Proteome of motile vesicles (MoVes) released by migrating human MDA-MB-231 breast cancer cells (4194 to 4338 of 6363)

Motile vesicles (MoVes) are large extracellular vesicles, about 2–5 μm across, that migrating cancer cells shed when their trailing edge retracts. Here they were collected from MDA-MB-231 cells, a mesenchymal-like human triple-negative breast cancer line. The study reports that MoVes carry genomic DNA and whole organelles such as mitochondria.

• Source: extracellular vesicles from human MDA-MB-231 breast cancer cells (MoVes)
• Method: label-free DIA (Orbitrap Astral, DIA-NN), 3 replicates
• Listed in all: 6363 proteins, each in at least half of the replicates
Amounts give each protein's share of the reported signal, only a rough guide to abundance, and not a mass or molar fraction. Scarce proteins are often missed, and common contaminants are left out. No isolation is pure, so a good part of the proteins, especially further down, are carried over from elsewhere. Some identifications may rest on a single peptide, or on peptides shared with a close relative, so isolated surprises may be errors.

4194. RIGI – Antiviral innate immune response receptor RIG-I [O95786]  11 ppm, usual location: cytoplasm and cell projection
4195. STRN – Striatin [O43815]  11 ppm, usual location: cytoplasm and membrane
4196. HAUS5 – HAUS augmin-like complex subunit 5 [O94927]  11 ppm, usual location: cytoplasm and cytoskeleton
4197. SPAG5 – Sperm-associated antigen 5 [Q96R06]  11 ppm, usual location: cytoplasm and cytoskeleton
4198. LRSAM1 – E3 ubiquitin-protein ligase LRSAM1 [Q6UWE0]  11 ppm, usual location: cytoplasm
4199. USP8 – Ubiquitin carboxyl-terminal hydrolase 8 [P40818]  11 ppm, usual location: cytoplasm and nucleus
4200. STAU1 – Double-stranded RNA-binding protein Staufen homolog 1 [O95793]  11 ppm, usual location: cytoplasm and rough endoplasmic reticulum
4201. SNAPIN – SNARE-associated protein Snapin [O95295]  11 ppm, usual location: membrane and cytoplasm
4202. PDLIM4 – PDZ and LIM domain protein 4 [P50479]  11 ppm, usual location: cytoplasm and cytoskeleton
4203. UBA7 – Ubiquitin-like modifier-activating enzyme 7 [P41226]  11 ppm, usual location: cytoplasm and nucleus
4204. GIT1 – ARF GTPase-activating protein GIT1 [Q9Y2X7]  11 ppm, usual location: cytoplasm and synapse
4205. SUMF1 – Formylglycine-generating enzyme [Q8NBK3]  11 ppm, usual location: endoplasmic reticulum
4206. KIF15 – Kinesin-like protein KIF15 [Q9NS87]  11 ppm, usual location: cytoplasm and cytoskeleton
4207. MYO1D – Unconventional myosin-Id [O94832]  11 ppm, usual location: cytoplasm and perikaryon
4208. PRXL2B – Prostamide/prostaglandin F synthase [Q8TBF2]  11 ppm, usual location: cytoplasm and cytosol
4209. EXOC6 – Exocyst complex component 6 [Q8TAG9]  11 ppm, usual location: cytoplasm and perinuclear region
4210. RNF14 – E3 ubiquitin-protein ligase RNF14 [Q9UBS8]  11 ppm, usual location: cytoplasm and nucleus
4211. BTN3A1 – Butyrophilin subfamily 3 member A1 [O00481]  11 ppm, usual location: cell membrane
4212. RNFT2 – E3 ubiquitin-protein ligase RNFT2 [Q96EX2]  11 ppm, usual location: membrane
4213. PITHD1 – PITH domain-containing protein 1 [Q9GZP4]  11 ppm, usual location: cytoplasm
4214. NFKB1 – Nuclear factor NF-kappa-B p105 subunit [P19838]  11 ppm, usual location: cytoplasm and nucleus
4215. MRPS33 – Small ribosomal subunit protein mS33 [Q9Y291]  11 ppm, usual location: mitochondrion
4216. HAUS4 – HAUS augmin-like complex subunit 4 [Q9H6D7]  11 ppm, usual location: cytoplasm and cytoskeleton
4217. DDR1 – Epithelial discoidin domain-containing receptor 1 [Q08345]  11 ppm, usual location: cell membrane and secreted
4218. CAMLG – Guided entry of tail-anchored proteins factor CAMLG [P49069]  11 ppm, usual location: endoplasmic reticulum
4219. NGRN – Neugrin [Q9NPE2]  11 ppm, usual location: nucleus and secreted
4220. SHMT1 – Serine hydroxymethyltransferase, cytosolic [P34896]  11 ppm, usual location: cytoplasm
4221. SIRT1 – NAD-dependent protein deacetylase sirtuin-1 [Q96EB6]  11 ppm, usual location: nucleus and pml body
4222. DUS2 – tRNA-dihydrouridine(20) synthase [NAD(P)+]-like [Q9NX74]  11 ppm, usual location: cytoplasm and endoplasmic reticulum
4223. ANP32E – Acidic leucine-rich nuclear phosphoprotein 32 family member E [Q9BTT0]  11 ppm, usual location: cytoplasm and nucleus
4224. RAB4B – Ras-related protein Rab-4B [P61018]  11 ppm, usual location: cell membrane and early endosome membrane
4225. ADD1 – Alpha-adducin [P35611]  11 ppm, usual location: cytoplasm and cytoskeleton
4226. EXOSC2 – Exosome complex component RRP4 [Q13868]  11 ppm, usual location: cytoplasm and nucleus
4227. CST2 – Cystatin-SA [P09228]  11 ppm, usual location: secreted
4228. NCAM2 – Neural cell adhesion molecule 2 [O15394]  11 ppm, usual location: cell membrane
4229. RABGEF1 – Rab5 GDP/GTP exchange factor [Q9UJ41]  11 ppm, usual location: cytoplasm and early endosome
4230. KCTD14 – BTB/POZ domain-containing protein KCTD14 [Q9BQ13]  11 ppm
4231. RTN1 – Reticulon-1 [Q16799]  11 ppm, usual location: endoplasmic reticulum and Golgi
4232. ANAPC5 – Anaphase-promoting complex subunit 5 [Q9UJX4]  11 ppm, usual location: nucleus and cytoplasm
4233. LLGL2 – LLGL scribble cell polarity complex component 2 [Q6P1M3]  11 ppm, usual location: cytoplasm
4234. IFT25 – Intraflagellar transport protein 25 homolog [Q9Y547]  11 ppm, usual location: cell projection and cilium
4235. TOM1L2 – TOM1-like protein 2 [Q6ZVM7]  11 ppm
4236. PHYHD1 – Phytanoyl-CoA dioxygenase domain-containing protein 1 [Q5SRE7]  11 ppm
4237. IRS2 – Insulin receptor substrate 2 [Q9Y4H2]  11 ppm, usual location: cytoplasm and cytosol
4238. PLEKHF1 – Pleckstrin homology domain-containing family F member 1 [Q96S99]  11 ppm, usual location: nucleus and cytoplasm
4239. NME7 – Nucleoside diphosphate kinase homolog 7 [Q9Y5B8]  11 ppm, usual location: cytoplasm and cytoskeleton
4240. ARHGEF28 – Rho guanine nucleotide exchange factor 28 [Q8N1W1]  11 ppm, usual location: cytoplasm and cell membrane
4241. FPR1 – fMet-Leu-Phe receptor [P21462]  11 ppm, usual location: cell membrane
4242. LMO7 – LIM domain only protein 7 [Q8WWI1]  11 ppm
4243. SLC16A13 – Monocarboxylate transporter 13 [Q7RTY0]  11 ppm, usual location: Golgi and cell membrane
4244. THUMPD3 – tRNA (guanine(6)-N(2))-methyltransferase THUMP3 [Q9BV44]  11 ppm, usual location: cytoplasm
4245. CHMP7 – Charged multivesicular body protein 7 [Q8WUX9]  11 ppm, usual location: cytoplasm and nucleus
4246. PARP14 – Protein mono-ADP-ribosyltransferase PARP14 [Q460N5]  11 ppm, usual location: nucleus and cytoplasm
4247. ERCC2 – General transcription and DNA repair factor IIH helicase subunit XPD [P18074]  11 ppm, usual location: nucleus and cytoplasm
4248. ANAPC2 – Anaphase-promoting complex subunit 2 [Q9UJX6]  11 ppm
4249. SCYL2 – SCY1-like protein 2 [Q6P3W7]  11 ppm, usual location: cytoplasmic vesicle and clathrin-coated vesicle
4250. POLR1A – DNA-directed RNA polymerase I subunit RPA1 [O95602]  11 ppm, usual location: nucleus and nucleolus
4251. TNFRSF1A – Tumor necrosis factor receptor superfamily member 1A [P19438]  11 ppm, usual location: cell membrane and Golgi
4252. COPS7A – COP9 signalosome complex subunit 7a [Q9UBW8]  11 ppm, usual location: cytoplasm and nucleus
4253. RNF128 – E3 ubiquitin-protein ligase RNF128 [Q8TEB7]  11 ppm, usual location: cytoplasm and endomembrane system
4254. ATG16L1 – Autophagy-related protein 16-1 [Q676U5]  11 ppm, usual location: cytoplasm and preautophagosomal structure membrane
4255. ABHD13 – Protein ABHD13 [Q7L211]  11 ppm, usual location: membrane
4256. MIX23 – Protein MIX23 [Q4VC31]  11 ppm
4257. DPP4 – Dipeptidyl peptidase 4 [P27487]  11 ppm, usual location: secreted and cell membrane
4258. PPP2CB – Serine/threonine-protein phosphatase 2A catalytic subunit beta isoform [P62714]  11 ppm, usual location: cytoplasm and nucleus
4259. AGL – Glycogen debranching enzyme [P35573]  11 ppm, usual location: cytoplasm
4260. CDC42EP2 – Cdc42 effector protein 2 [O14613]  11 ppm, usual location: endomembrane system and cytoplasm
4261. LAYN – Layilin [Q6UX15]  11 ppm, usual location: membrane
4262. RFK – Riboflavin kinase [Q969G6]  11 ppm, usual location: cytoplasm
4263. RAB20 – Ras-related protein Rab-20 [Q9NX57]  11 ppm, usual location: Golgi and cytoplasmic vesicle
4264. RPL19 – Large ribosomal subunit protein eL19 [P84098]  11 ppm, usual location: cytoplasm
4265. AGR2 – Anterior gradient protein 2 homolog [O95994]  11 ppm, usual location: secreted and endoplasmic reticulum
4266. COMMD10 – COMM domain-containing protein 10 [Q9Y6G5]  11 ppm, usual location: cytoplasm and nucleus
4267. RPS6KA1 – Ribosomal protein S6 kinase alpha-1 [Q15418]  11 ppm, usual location: nucleus and cytoplasm
4268. APH1B – Gamma-secretase subunit APH-1B [Q8WW43]  11 ppm, usual location: membrane
4269. PLPP4 – Phospholipid phosphatase 4 [Q5VZY2]  11 ppm, usual location: membrane
4270. AKT3 – RAC-gamma serine/threonine-protein kinase [Q9Y243]  11 ppm, usual location: nucleus and cytoplasm
4271. LEPROTL1 – Leptin receptor overlapping transcript-like 1 [O95214]  11 ppm, usual location: membrane
4272. KCTD10 – BTB/POZ domain-containing adapter for CUL3-mediated RhoA degradation protein 3 [Q9H3F6]  11 ppm, usual location: nucleus
4273. CLCN2 – Chloride channel protein 2 [P51788]  11 ppm, usual location: cell membrane and basolateral cell membrane
4274. IAH1 – Isoamyl acetate-hydrolyzing esterase 1 homolog [Q2TAA2]  11 ppm
4275. MICAL1 – [F-actin]-monooxygenase MICAL1 [Q8TDZ2]  11 ppm, usual location: cytoplasm and cytoskeleton
4276. NQO2 – Ribosyldihydronicotinamide dehydrogenase [quinone] [P16083]  11 ppm, usual location: cytoplasm
4277. TMCO3 – Transmembrane and coiled-coil domain-containing protein 3 [Q6UWJ1]  11 ppm, usual location: membrane
4278. RAF1 – RAF proto-oncogene serine/threonine-protein kinase [P04049]  11 ppm, usual location: cytoplasm and cell membrane
4279. PCNX1 – Pecanex-like protein 1 [Q96RV3]  11 ppm, usual location: membrane
4280. HNRNPAB – Heterogeneous nuclear ribonucleoprotein A/B [Q99729]  11 ppm, usual location: nucleus and cytoplasm
4281. HMGA1 – High mobility group protein HMG-I/HMG-Y [P17096]  11 ppm, usual location: nucleus and chromosome
4282. ACYP2 – Acylphosphatase-2 [P14621]  11 ppm
4283. URB1 – Nucleolar pre-ribosomal-associated protein 1 [O60287]  11 ppm, usual location: nucleus and nucleolus
4284. USP6NL – USP6 N-terminal-like protein [Q92738]  11 ppm, usual location: Golgi and cytoplasmic vesicle
4285. VPS18 – Vacuolar protein sorting-associated protein 18 homolog [Q9P253]  11 ppm, usual location: late endosome membrane and lysosome
4286. APPL2 – DCC-interacting protein 13-beta [Q8NEU8]  11 ppm, usual location: early endosome membrane and nucleus
4287. LRP6 – Low-density lipoprotein receptor-related protein 6 [O75581]  11 ppm, usual location: cell membrane and endoplasmic reticulum
4288. SAA1 – Serum amyloid A-1 protein [P0DJI8]  11 ppm, usual location: secreted
4289. PPM1A – Protein phosphatase 1A [P35813]  11 ppm, usual location: nucleus and cytoplasm
4290. SIRT2 – NAD-dependent protein deacetylase sirtuin-2 [Q8IXJ6]  11 ppm, usual location: nucleus and cytoplasm
4291. LCMT1 – Leucine carboxyl methyltransferase 1 [Q9UIC8]  11 ppm
4292. SLC6A8 – Sodium- and chloride-dependent creatine transporter 1 [P48029]  11 ppm, usual location: cell membrane and apical cell membrane
4293. UBE2H – Ubiquitin-conjugating enzyme E2 H [P62256]  11 ppm
4294. IMMP1L – Mitochondrial inner membrane protease subunit 1 [Q96LU5]  11 ppm, usual location: mitochondrion
4295. SMURF1 – E3 ubiquitin-protein ligase SMURF1 [Q9HCE7]  11 ppm, usual location: cytoplasm and cell membrane
4296. MKLN1 – Muskelin [Q9UL63]  11 ppm, usual location: cytoplasm and cytosol
4297. METTL16 – RNA N(6)-adenosine-methyltransferase METTL16 [Q86W50]  11 ppm, usual location: nucleus and cytoplasm
4298. EIPR1 – EARP and GARP complex-interacting protein 1 [Q53HC9]  11 ppm, usual location: Golgi
4299. C11orf54 – Ester hydrolase C11orf54 [Q9H0W9]  11 ppm, usual location: nucleus and cytoplasm
4300. TXLNG – Gamma-taxilin [Q9NUQ3]  11 ppm, usual location: nucleus and cytoplasm
4301. ARMC9 – LisH domain-containing protein ARMC9 [Q7Z3E5]  11 ppm, usual location: cytoplasm and cytoskeleton
4302. SBF1 – Myotubularin-related protein 5 [O95248]  11 ppm, usual location: cytoplasm and perinuclear region
4303. AAK1 – AP2-associated protein kinase 1 [Q2M2I8]  11 ppm, usual location: cell membrane and membrane
4304. PDS5A – Sister chromatid cohesion protein PDS5 homolog A [Q29RF7]  11 ppm, usual location: nucleus
4305. POLR1B – DNA-directed RNA polymerase I subunit RPA2 [Q9H9Y6]  11 ppm, usual location: nucleus and nucleolus
4306. RAB1A – Ras-related protein Rab-1A [P62820]  11 ppm, usual location: Golgi and endoplasmic reticulum
4307. INPP5F – Phosphatidylinositide phosphatase SAC2 [Q9Y2H2]  11 ppm, usual location: membrane and clathrin-coated pit
4308. OTULIN – Ubiquitin thioesterase otulin [Q96BN8]  11 ppm, usual location: cytoplasm
4309. CCDC93 – Coiled-coil domain-containing protein 93 [Q567U6]  11 ppm, usual location: early endosome
4310. RAE1 – mRNA export factor RAE1 [P78406]  11 ppm, usual location: cytoplasm and nucleus
4311. SERPINF1 – Pigment epithelium-derived factor [P36955]  11 ppm, usual location: secreted and melanosome
4312. HOOK3 – Protein Hook homolog 3 [Q86VS8]  11 ppm, usual location: cytoplasm and cytoskeleton
4313. NUP98 – Nuclear pore complex protein Nup98-Nup96 [P52948]  11 ppm, usual location: nucleus and nuclear pore complex
4314. NXF1 – Nuclear RNA export factor 1 [Q9UBU9]  11 ppm, usual location: nucleus and nucleoplasm
4315. RNF123 – E3 ubiquitin-protein ligase RNF123 [Q5XPI4]  11 ppm, usual location: cytoplasm
4316. TBC1D10A – TBC1 domain family member 10A [Q9BXI6]  11 ppm, usual location: cell projection and microvillus
4317. SPATS2L – SPATS2-like protein [Q9NUQ6]  11 ppm, usual location: cytoplasm and nucleus
4318. AP1S2 – AP-1 complex subunit sigma-2 [P56377]  11 ppm, usual location: Golgi and cytoplasmic vesicle membrane
4319. NCK2 – Cytoplasmic protein NCK2 [O43639]  11 ppm, usual location: cytoplasm and endoplasmic reticulum
4320. AFAP1L2 – Actin filament-associated protein 1-like 2 [Q8N4X5]  11 ppm, usual location: cytoplasm
4321. COL6A2 – Collagen alpha-2(VI) chain [P12110]  11 ppm, usual location: secreted and extracellular space
4322. GUK1 – Guanylate kinase [Q16774]  11 ppm, usual location: photoreceptor inner segment and cytoplasm
4323. VPS50 – Syndetin [Q96JG6]  11 ppm, usual location: recycling endosome and membrane
4324. COPS7B – COP9 signalosome complex subunit 7b [Q9H9Q2]  11 ppm, usual location: cytoplasm and nucleus
4325. PLTP – Phospholipid transfer protein [P55058]  11 ppm, usual location: secreted and nucleus
4326. ARHGEF17 – Rho guanine nucleotide exchange factor 17 [Q96PE2]  11 ppm
4327. GRIPAP1 – GRIP1-associated protein 1 [Q4V328]  11 ppm, usual location: early endosome membrane and recycling endosome membrane
4328. ELP2 – Elongator complex protein 2 [Q6IA86]  11 ppm, usual location: cytoplasm and nucleus
4329. EHMT1 – Histone-lysine N-methyltransferase EHMT1 [Q9H9B1]  11 ppm, usual location: nucleus and chromosome
4330. CUL4A – Cullin-4A [Q13619]  10 ppm
4331. NEMF – Ribosome quality control complex subunit NEMF [O60524]  10 ppm, usual location: cytoplasm and cytosol
4332. SF3B6 – Splicing factor 3B subunit 6 [Q9Y3B4]  10 ppm, usual location: nucleus
4333. ASAP2 – Arf-GAP with SH3 domain, ANK repeat and PH domain-containing protein 2 [O43150]  10 ppm, usual location: cytoplasm and Golgi
4334. NBEAL1 – Neurobeachin-like protein 1 [Q6ZS30]  10 ppm
4335. IL4R – Interleukin-4 receptor subunit alpha [P24394]  10 ppm, usual location: cell membrane and secreted
4336. PDZD11 – PDZ domain-containing protein 11 [Q5EBL8]  10 ppm, usual location: secreted and cytoplasm
4337. SEC14L1 – SEC14-like protein 1 [Q92503]  10 ppm, usual location: cytoplasm and Golgi
4338. ASCC3 – Activating signal cointegrator 1 complex subunit 3 [Q8N3C0]  10 ppm, usual location: nucleus and cytoplasm